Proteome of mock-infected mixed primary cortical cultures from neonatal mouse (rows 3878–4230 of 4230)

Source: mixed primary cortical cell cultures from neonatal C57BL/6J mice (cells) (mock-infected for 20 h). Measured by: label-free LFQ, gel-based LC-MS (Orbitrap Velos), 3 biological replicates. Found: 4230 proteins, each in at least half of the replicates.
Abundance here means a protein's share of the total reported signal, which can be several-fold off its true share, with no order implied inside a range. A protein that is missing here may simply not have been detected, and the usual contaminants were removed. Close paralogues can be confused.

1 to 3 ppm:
Abcb10 ATP-binding cassette sub-family B member 10, mitochondrial [Q9JI39]
Actn2 Alpha-actinin-2 [Q9JI91]
Adap1 ArfGAP with dual PH domains 1 [E9PY16]
Agpat5 1-acyl-sn-glycerol-3-phosphate acyltransferase epsilon [Q9D1E8]
Aifm2 Ferroptosis suppressor protein 1 [Q8BUE4]
Akr1c13 Aldo-keto reductase family 1 member C13 [Q8VC28]
Akt3 RAC-gamma serine/threonine-protein kinase [Q9WUA6]
Amer2 APC membrane recruitment protein 2 [Q8CCJ4]
Anapc4 Anaphase-promoting complex subunit 4 [Q91W96]
Ank3 Ankyrin-3 [G5E8K5]
Ankh Mineralization regulator ANKH [Q9JHZ2]
Apaf1 Apoptotic protease-activating factor 1 [O88879]
Aplp2 Amyloid beta precursor like protein 2 [Q06335]
Arg2 Arginase-2, mitochondrial [O08691]
Arhgef12 Rho guanine nucleotide exchange factor 12 [Q8R4H2]
Arrb2 Beta-arrestin-2 [Q91YI4]
Asl Argininosuccinate lyase [Q91YI0]
Atad2b ATPase family, AAA domain containing 2B [E9Q166]
Atg16l1 Autophagy-related protein 16-1 [Q8C0J2]
Atp2c1 Calcium-transporting ATPase type 2C member 1 [Q80XR2]
B3galnt1 UDP-GalNAc:beta-1,3-N-acetylgalactosaminyltransferase 1 [Q920V1]
Babam1 BRISC and BRCA1-A complex member 1 [Q3UI43]
Bcan Brevican core protein [Q61361]
Bmi1 Polycomb complex protein BMI-1 [P25916]
Brms1l Breast cancer metastasis-suppressor 1-like protein [Q3U1T3]
Brsk1 Serine/threonine-protein kinase BRSK1 [Q5RJI5]
Btaf1 B-TFIID TATA-box binding protein associated factor 1 [E9QAE3]
C1qa Complement C1q subcomponent subunit A [P98086]
C1qb Complement C1q subcomponent subunit B [P14106]
C1qtnf5 Complement C1q tumor necrosis factor-related protein 5 [Q8K479]
Calcoco1 Calcium-binding and coiled-coil domain-containing protein 1 [Q8CGU1]
Camsap1 Calmodulin-regulated spectrin-associated protein 1 [A2AHC3]
Carmil1 F-actin-uncapping protein LRRC16A [Q6EDY6]
Cavin3 Caveolae-associated protein 3 [Q91VJ2]
Cc2d1b Coiled-coil and C2 domain-containing protein 1B [Q8BRN9]
Ccdc50 Coiled-coil domain-containing protein 50 [Q810U5]
Ccdc92 Coiled-coil domain-containing protein 92 [Q8VDN4]
Cdc123 Translation initiation factor eIF2 assembly protein [Q8CII2]
Cdc27 Cell division cycle protein 27 homolog [A2A6Q5]
Cdc34 Ubiquitin-conjugating enzyme E2 R1 [Q8CFI2]
Cdkn1b Cyclin-dependent kinase inhibitor 1B [P46414]
Cdkn2c Cyclin-dependent kinase 4 inhibitor C [Q60772]
Cep43/Tagap1 Centrosomal protein 43 [Q66JX5]
Cfap410 Cilia- and flagella-associated protein 410 [Q8C6G1]
Chi3l1 Chitinase-3-like protein 1 [Q61362]
Chmp2b Charged multivesicular body protein 2b [Q8BJF9]
Ciao2a Cytosolic iron-sulfur assembly component 2A [Q9DCL2]
Cnpy4 Protein canopy homolog 4 [Q8BQ47]
Cntn2 Contactin-2 [Q61330]
Coa6 Cytochrome c oxidase assembly factor 6 homolog [Q8BGD8]
Cog2 Conserved oligomeric Golgi complex subunit 2 [Q921L5]
Coq4 Ubiquinone biosynthesis protein COQ4 homolog, mitochondrial [Q8BGB8]
Coro2b Coronin-2B [Q8BH44]
Cplx1 Complexin-1 [P63040]
Csmd1 CUB and sushi domain-containing protein 1 [Q923L3]
Cspg4 Chondroitin sulfate proteoglycan 4 [Q8VHY0]
Ctage5 cTAGE family member 5 [H3BKL6]
Ctbs Di-N-acetylchitobiase [Q8R242]
Cul7 Cullin-7 [Q8VE73]
Cyb5r4 Cytochrome b5 reductase 4 [Q3TDX8]
Dab1 Disabled homolog 1 [P97318]
Dapp1 Dual adapter for phosphotyrosine and 3-phosphotyrosine and 3-phosphoinositide [Q9QXT1]
Dchs1 Protocadherin-16 [E9PVD3]
Ddrgk1 DDRGK domain-containing protein 1 [Q80WW9]
Ddx50 ATP-dependent RNA helicase DDX50 [Q99MJ9]
Dera Deoxyribose-phosphate aldolase [Q91YP3]
Derl1 Derlin-1 [Q99J56]
Dgke Diacylglycerol kinase epsilon [Q9R1C6]
Dglucy D-glutamate cyclase, mitochondrial [Q8BH86]
Dhtkd1 2-oxoadipate dehydrogenase complex component E1 [A2ATU0]
Dlg4 Disks large homolog 4 [Q62108]
Dlx1 Homeobox protein DLX-1 [Q64317]
Dnajb12 DnaJ homolog subfamily B member 12 [Q9QYI4]
Dnajb6 DnaJ homolog subfamily B member 6 [O54946]
Dock11 Dedicator of cytokinesis protein 11 [A2AF47]
Dock3 Dedicator of cytokinesis protein 3 [Q8CIQ7]
Dpf2 Zinc finger protein ubi-d4 [Q61103]
Dscaml1 Cell adhesion molecule DSCAML1 [Q4VA61]
Dync2h1 Cytoplasmic dynein 2 heavy chain 1 [Q45VK7]
Dyrk1a Dual specificity tyrosine-phosphorylation-regulated kinase 1A [Q61214]
Dzip1l Cilium assembly protein DZIP1L [Q499E4]
Efemp2 EGF-containing fibulin-like extracellular matrix protein 2 [Q9WVJ9]
Efnb2 Ephrin-B2 [P52800]
Eloa Elongin-A [Q8CB77]
Emd Emerin [O08579]
Epha5 Ephrin type-A receptor 5 [Q60629]
Epn1 Epsin-1 [Q80VP1]
Erbb4/Erbb2 Receptor tyrosine-protein kinase erbB-4 [Q61527]
Esyt1 Extended synaptotagmin-1 [Q3U7R1]
Exoc6b Exocyst complex component 6B [A6H5Z3]
Fam114a1 Protein Noxp20 [Q9D281]
Fau Ubiquitin-like FUBI-ribosomal protein eS30 fusion protein [P62862]
Fbxo11 F-box only protein 11 [Q7TPD1]
Fchsd2 F-BAR and double SH3 domains protein 2 [Q3USJ8]
Fdft1 Squalene synthase [P53798]
Fgfr1 Fibroblast growth factor receptor 1 [P16092]
Fhit Bis(5'-adenosyl)-triphosphatase [O89106]
Flad1 FAD synthase [Q8R123]
Fn1 Fibronectin [P11276]
Foxred2 FAD-dependent oxidoreductase domain-containing protein 2 [Q3USW5]
Fryl FRY like transcription coactivator [F8VQ05]
Gad1 Glutamate decarboxylase 1 [P48318]
Gak Cyclin-G-associated kinase [Q99KY4]
Gale UDP-glucose 4-epimerase [Q8R059]
Gatad2a Transcriptional repressor p66 alpha [Q8CHY6]
Gins4 DNA replication complex GINS protein SLD5 [Q99LZ3]
Glrx2 Glutaredoxin-2, mitochondrial [Q923X4]
Gnb5 Guanine nucleotide-binding protein subunit beta-5 [P62881]
Gnpat Dihydroxyacetone phosphate acyltransferase [P98192]
Gopc Golgi-associated PDZ and coiled-coil motif-containing protein [Q8BH60]
Gpat4 Glycerol-3-phosphate acyltransferase 4 [Q8K2C8]
Grip1 Glutamate receptor-interacting protein 1 [Q925T6]
Grm5 Metabotropic glutamate receptor 5 [Q3UVX5]
Gyg1 Glycogenin-1 [Q9R062]
Heatr3 HEAT repeat-containing protein 3 [Q8BQM4]
Hk2 Hexokinase-2 [O08528]
Hmgn1 Non-histone chromosomal protein HMG-14 [P18608]
Hmmr Hyaluronan mediated motility receptor [Q00547]
Homer3 Homer protein homolog 3 [Q99JP6]
Hpcal1 Hippocalcin-like protein 1 [P62748]
Hscb Iron-sulfur cluster co-chaperone protein HscB [Q8K3A0]
Ift81 Intraflagellar transport protein 81 homolog [O35594]
Igsf8 Immunoglobulin superfamily member 8 [Q8R366]
Inf2 Inverted formin-2 [Q0GNC1]
Iqsec2 IQ motif and SEC7 domain-containing protein 2 [Q5DU25]
Ireb2 Iron-responsive element-binding protein 2 [Q811J3]
Isy1 Pre-mRNA-splicing factor ISY1 homolog [Q69ZQ2]
Itih5 Inter-alpha-trypsin inhibitor heavy chain H5 [Q8BJD1]
Jagn1 Protein jagunal homolog 1 [Q5XKN4]
Jam2 Junctional adhesion molecule B [Q9JI59]
Kif21a Kinesin-like protein KIF21A [Q9QXL2]
Kif5a Kinesin heavy chain isoform 5A [P33175]
Klhdc4 Kelch domain-containing protein 4 [Q921I2]
L2hgdh L-2-hydroxyglutarate dehydrogenase, mitochondrial [Q91YP0]
L3hypdh Trans-L-3-hydroxyproline dehydratase [Q9CXA2]
Lama5 Laminin subunit alpha-5 [Q61001]
Larp1 La-related protein 1 [Q6ZQ58]
Larp4b La-related protein 4B [Q6A0A2]
Leng8 Leukocyte receptor cluster member 8 homolog [Q8CBY3]
Lhfpl3 LHFPL tetraspan subfamily member 3 protein [Q9CTN8]
Lmcd1 LIM and cysteine-rich domains protein 1 [Q8VEE1]
Lrp8 Low-density lipoprotein receptor-related protein 8 [Q924X6]
Lrrfip2/Lrrfip1 Leucine-rich repeat flightless-interacting protein 2 [Q91WK0]
Lsm14b Protein LSM14 homolog B [Q8CGC4]
Mag Myelin-associated glycoprotein [P20917]
Man1b1 Endoplasmic reticulum mannosyl-oligosaccharide 1,2-alpha-mannosidase [A2AJ15]
Man2a1 Alpha-mannosidase 2 [P27046]
Map4k5 Mitogen-activated protein kinase kinase kinase kinase 5 [Q8BPM2]
Mblac1 Metallo-beta-lactamase domain-containing protein 1 [Q8BWY4]
Mcam Cell surface glycoprotein MUC18 [Q8R2Y2]
Mcee Methylmalonyl-CoA epimerase, mitochondrial [Q9D1I5]
Mcur1 Mitochondrial calcium uniporter regulator 1 [Q9CXD6]
Mdga1 MAM domain-containing glycosylphosphatidylinositol anchor protein 1 [Q0PMG2]
Med23 Mediator of RNA polymerase II transcription subunit 23 [Q80YQ2]
Mettl1 tRNA (guanine-N(7)-)-methyltransferase [Q9Z120]
Mgat1 Alpha-1,3-mannosyl-glycoprotein 2-beta-N-acetylglucosaminyltransferase [P27808]
Mib1 E3 ubiquitin-protein ligase MIB1 [Q80SY4]
Mindy1 Ubiquitin carboxyl-terminal hydrolase MINDY-1 [Q76LS9]
Mkln1 Muskelin [O89050]
Mlycd Malonyl-CoA decarboxylase, mitochondrial [Q99J39]
Mrpl16 Large ribosomal subunit protein uL16m [Q99N93]
Mrpl30 Large ribosomal subunit protein uL30m [Q9D7N6]
Mrs2 Magnesium transporter MRS2 homolog, mitochondrial [Q5NCE8]
Msto1 Protein misato homolog 1 [Q2YDW2]
Mtcl2 Microtubule cross-linking factor 2 [E1U8D0]
Mtmr6 Phosphatidylinositol-3,5-bisphosphate 3-phosphatase MTMR6 [Q8VE11]
Mtr Methionine synthase [A6H5Y3]
Ndufaf5 Arginine-hydroxylase NDUFAF5, mitochondrial [A2APY7]
Necab2 N-terminal EF-hand calcium-binding protein 2 [Q91ZP9]
Nectin1 Nectin-1 [Q9JKF6]
Nedd1 Protein NEDD1 [P33215]
Nelfa Negative elongation factor A [Q8BG30]
Nlgn2 Neuroligin-2 [Q69ZK9]
Nol4 Nucleolar protein 4 [P60954]
Nt5c3a Cytosolic 5'-nucleotidase 3A [Q9D020]
Nup35 Nucleoporin NUP35 [Q8R4R6]
Nup50 Nuclear pore complex protein Nup50 [Q9JIH2]
Osbpl5 Oxysterol-binding protein-related protein 5 [Q9ER64]
Pacsin3 Protein kinase C and casein kinase II substrate protein 3 [Q99JB8]
Parp12 Protein mono-ADP-ribosyltransferase PARP12 [Q8BZ20]
Parvb Beta-parvin [Q9ES46]
Paxbp1 PAX3- and PAX7-binding protein 1 [P58501]
Pcdh1 Protocadherin 1 [Q8CFX3]
Pcdh7 Protocadherin 7 [A2RS43]
Pcf11 Pre-mRNA cleavage complex 2 protein Pcf11 [G3X9Z4]
Pcnt Pericentrin [P48725]
Pdgfra Platelet-derived growth factor receptor alpha [P26618]
Pdk1 [Pyruvate dehydrogenase (acetyl-transferring)] kinase isozyme 1, mitochondrial [Q8BFP9]
Pdzd8 PDZ domain-containing protein 8 [B9EJ80]
Pet100 Protein PET100 homolog, mitochondrial [P0DJE0]
Pex3 Peroxisomal biogenesis factor 3 [Q9QXY9]
Phax Phosphorylated adapter RNA export protein [Q9JJT9]
Phlpp1 PH domain leucine-rich repeat-containing protein phosphatase 1 [Q8CHE4]
Pias1/Pias2 E3 SUMO-protein ligase PIAS1 [O88907]
Pigo GPI ethanolamine phosphate transferase 3, catalytic subunit [Q9JJI6]
Pip4k2a Phosphatidylinositol 5-phosphate 4-kinase type-2 alpha [O70172]
Pmm2/Pmm1 Phosphomannomutase 2 [Q9Z2M7]
Podxl Podocalyxin [Q9R0M4]
Pola1 DNA polymerase alpha catalytic subunit [P33609]
Pold1 DNA polymerase delta catalytic subunit [P52431]
Ppat Amidophosphoribosyltransferase [Q8CIH9]
Ppcs Phosphopantothenate--cysteine ligase [Q8VDG5]
Ppt2 Lysosomal thioesterase PPT2 [O35448]
Ppwd1 Peptidylprolyl isomerase domain and WD repeat-containing protein 1 [Q8CEC6]
Prkcb Protein kinase C beta type [P68404]
Prkci Protein kinase C iota type [Q62074]
Prnp Major prion protein [P04925]
Prom1 Prominin-1 [O54990]
Prpf38b Pre-mRNA-splicing factor 38B [Q80SY5]
Ptgfrn Prostaglandin F2 receptor negative regulator [Q9WV91]
Ptprd Receptor-type tyrosine-protein phosphatase delta [Q64487]
Ptprg Receptor-type tyrosine-protein phosphatase gamma [Q05909]
Ptprm Receptor-type tyrosine-protein phosphatase mu [P28828]
Pvalb Parvalbumin alpha [P32848]
Q9D9H8 Mitochondrial protein C2orf69 homolog
Qrsl1 Glutamyl-tRNA(Gln) amidotransferase subunit A, mitochondrial [Q9CZN8]
Rab39b Ras-related protein Rab-39B [Q8BHC1]
Rab3gap2 Rab3 GTPase-activating protein non-catalytic subunit [Q8BMG7]
Rad23a UV excision repair protein RAD23 homolog A [P54726]
Rbm10 RNA-binding protein 10 [Q99KG3]
Rbm15 RNA-binding protein 15 [Q0VBL3]
Rbms1/Rbms3 RNA-binding motif, single-stranded-interacting protein 1 [Q91W59]
Rint1 RAD50-interacting protein 1 [Q8BZ36]
Ripk1 Receptor-interacting serine/threonine-protein kinase 1 [Q60855]
Ripk2 Receptor-interacting serine/threonine-protein kinase 2 [P58801]
Romo1 Reactive oxygen species modulator 1 [P60603]
Rrp12 RRP12-like protein [Q6P5B0]
Scd3/Scd1/Scd2/… Acyl-CoA desaturase 3 [Q99PL7]
Scrib Protein scribble homolog [Q80U72]
Sdc4 Syndecan-4 [O35988]
Sec16a Protein transport protein Sec16A [E9QAT4]
Selenos Selenoprotein S [Q9BCZ4]
Sema4b Semaphorin-4B [Q62179]
Serping1 Plasma protease C1 inhibitor [P97290]
Sh3bp4 SH3 domain-binding protein 4 [Q921I6]
Shank2 SH3 and multiple ankyrin repeat domains protein 2 [Q80Z38]
Slc12a2 Solute carrier family 12 member 2 [P55012]
Slc13a3 Na(+)/dicarboxylate cotransporter 3 [Q91Y63]
Slc8a2 Sodium/calcium exchanger 2 [Q8K596]
Smcr8 Guanine nucleotide exchange protein SMCR8 [Q3UMB5]
Son Protein SON [Q9QX47]
Sox2/Sox21/Sox3/… Transcription factor SOX-2 [P48432]
Sparcl1 SPARC-like protein 1 [P70663]
Spock3 Testican-3 [Q8BKV0]
St8sia2 Alpha-2,8-sialyltransferase 8B [O35696]
Stard10 START domain-containing protein 10 [Q9JMD3]
Sumo3 Small ubiquitin-related modifier 3 [Q9Z172]
Tacc3 Transforming acidic coiled-coil-containing protein 3 [Q9JJ11]
Tamm41 Phosphatidate cytidylyltransferase, mitochondrial [Q3TUH1]
Taok2 Serine/threonine-protein kinase TAO2 [Q6ZQ29]
Tcf25 Ribosome quality control complex subunit TCF25 [Q8R3L2]
Thnsl1 Threonine synthase-like 1 [Q8BH55]
Tm9sf1 Transmembrane 9 superfamily member 1 [Q9DBU0]
Tmcc3 Transmembrane and coiled-coil domain protein 3 [Q8R310]
Tmem126b Complex I assembly factor TMEM126B, mitochondrial [Q9D1R1]
Tmem143 Transmembrane protein 143 [Q8VD26]
Tmem231 Transmembrane protein 231 [Q3U284]
Tmem68 DGAT1/2-independent enzyme synthesizing storage lipids [Q9D850]
Tmtc4 Protein O-mannosyl-transferase TMTC4 [Q8BG19]
Tor1aip1 Torsin-1A-interacting protein 1 [Q921T2]
Trip11 Thyroid hormone receptor interactor 11 [E9Q512]
Trip13 Pachytene checkpoint protein 2 homolog [Q3UA06]
Trmt10c tRNA methyltransferase 10 homolog C [Q3UFY8]
Trmt5 tRNA (guanine(37)-N(1))-methyltransferase [Q9D0C4]
Ubr1 E3 ubiquitin-protein ligase UBR1 [O70481]
Uhrf1 E3 ubiquitin-protein ligase UHRF1 [Q8VDF2]
Unc45a Protein unc-45 homolog A [Q99KD5]
Upf2 Regulator of nonsense transcripts 2 [A2AT37]
Usp48 Ubiquitin carboxyl-terminal hydrolase 48 [Q3V0C5]
Vamp4 Vesicle-associated membrane protein 4 [O70480]
Vash1 Tubulinyl-Tyr carboxypeptidase 1 [Q8C1W1]
Vldlr Very low-density lipoprotein receptor [P98156]
Vps26c Vacuolar protein sorting-associated protein 26C [O35075]
Vps41 Vacuolar protein sorting-associated protein 41 homolog [Q5KU39]
Vti1a Vesicle transport through interaction with t-SNAREs homolog 1A [O89116]
Wdfy3 WD repeat and FYVE domain-containing protein 3 [Q6VNB8]
Wdr19 WD repeat-containing protein 19 [Q3UGF1]
Wdr4 tRNA (guanine-N(7)-)-methyltransferase non-catalytic subunit WDR4 [Q9EP82]
Wdr43 WD repeat-containing protein 43 [Q6ZQL4]
Wdr45 WD repeat domain phosphoinositide-interacting protein 4 [Q91VM3]
Wdr7 WD repeat-containing protein 7 [Q920I9]
Wdr81 WD repeat-containing protein 81 [Q5ND34]
Ythdc1 YTH domain-containing protein 1 [E9Q5K9]
Zc3h11a Zinc finger CCCH domain-containing protein 11A [Q6NZF1]
Zftraf1 Zinc finger TRAF-type-containing protein 1 [P0DW87]
Zhx3 Zinc fingers and homeoboxes protein 3 [Q8C0Q2]

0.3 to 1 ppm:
Aplp1 Amyloid beta precursor like protein 1 [Q03157]
Arap1 Arf-GAP with Rho-GAP domain, ANK repeat and PH domain-containing protein 1 [Q4LDD4]
B4gat1 Beta-1,4-glucuronyltransferase 1 [Q8BWP8]
Bcl7a B-cell CLL/lymphoma 7 protein family member A [Q9CXE2]
C1qc Complement C1q subcomponent subunit C [Q02105]
C1qtnf4 Complement C1q tumor necrosis factor-related protein 4 [Q8R066]
Chd8 Chromodomain-helicase-DNA-binding protein 8 [Q09XV5]
Clcn3 H(+)/Cl(-) exchange transporter 3 [P51791]
Clstn2 Calsyntenin-2 [Q9ER65]
Clstn3 Calsyntenin-3 [Q99JH7]
Cntnap2 Contactin-associated protein-like 2 [Q9CPW0]
Col11a1 Collagen alpha-1(XI) chain [Q61245]
Col1a1 Collagen alpha-1(I) chain [P11087]
Ctif CBP80/20-dependent translation initiation factor [Q6PEE2]
Cx3cl1 Fractalkine [O35188]
Dcc Netrin receptor DCC [P70211]
Fam76b Protein FAM76B [Q80XP8]
Fstl1 Follistatin-related protein 1 [Q62356]
Gpc1 Glypican-1 [Q9QZF2]
Gpc2 Glypican-2 [Q8BKV1]
Heatr6 HEAT repeat-containing protein 6 [Q6P1G0]
Hspg2 Basement membrane-specific heparan sulfate proteoglycan core protein [Q05793]
Igdcc4 Immunoglobulin superfamily DCC subclass member 4 [Q9EQS9]
Igfbpl1 Insulin-like growth factor-binding protein-like 1 [Q80W15]
Ldlr Low-density lipoprotein receptor [P35951]
Lrp4 Low-density lipoprotein receptor-related protein 4 [Q8VI56]
Lrp6 Low-density lipoprotein receptor-related protein 6 [O88572]
Mdc1 Mediator of DNA damage checkpoint protein 1 [Q5PSV9]
Mmp2 72 kDa type IV collagenase [P33434]
Ncan Neurocan core protein [P55066]
Neb Nebulin [A2AQA9]
Nfkb2 Nuclear factor NF-kappa-B p100 subunit [Q9WTK5]
Nrp2 Neuropilin-2 [O35375]
P3h1 Prolyl 3-hydroxylase 1 [Q3V1T4]
Pald1 Paladin [P70261]
Pam Peptidyl-glycine alpha-amidating monooxygenase [P97467]
Pcdh10 OL-protocadherin isoform [Q925I8]
Pkd2 Polycystin-2 [O35245]
Pla2g4a Cytosolic phospholipase A2 [P47713]
Plxnb3 Plexin-B3 [Q9QY40]
Pop1 Processing of precursor 1, ribonuclease P/MRP family, (S. cerevisiae) [Q9D4G5]
Ptgds Prostaglandin-H2 D-isomerase [O09114]
Pxdn Peroxidasin homolog [Q3UQ28]
Qsox1 Sulfhydryl oxidase 1 [Q8BND5]
Reln Reelin [Q60841]
Robo1 Roundabout homolog 1 [O89026]
Rufy1 RUN and FYVE domain-containing protein 1 [Q8BIJ7]
Sdf4 45 kDa calcium-binding protein [Q61112]
Sema4d Semaphorin-4D [O09126]
Sema5b Semaphorin-5B [Q60519]
Sema6d Semaphorin-6D [Q76KF0]
Senp7 Sentrin-specific protease 7 [Q8BUH8]
Serpinb1a Leukocyte elastase inhibitor A [Q9D154]
Slc37a4 Solute carrier family 37 (Glucose-6-phosphate transporter), member 4 [Q9D1F9]
Slit2/Slit1 Slit homolog 2 protein [Q9R1B9]
Spock2 Testican-2 [Q9ER58]
Spon1 Spondin-1 [Q8VCC9]
Tdrd7 Tudor domain-containing protein 7 [Q8K1H1]
Tmed3 Transmembrane emp24 domain-containing protein 3 [Q78IS1]
Tmem132e Transmembrane protein 132E [Q6IEE6]

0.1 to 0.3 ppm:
Bmp1 Bone morphogenetic protein 1 [P98063]
Heg1 Protein HEG homolog 1 [E9Q7X6]
Igfbp5 Insulin-like growth factor-binding protein 5 [Q07079]
Ogn Mimecan [Q62000]
Serpina3n Serine protease inhibitor A3N [Q91WP6]
Tcn2 Transcobalamin-2 [O88968]

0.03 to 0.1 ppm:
Lbp Lipopolysaccharide-binding protein [Q61805]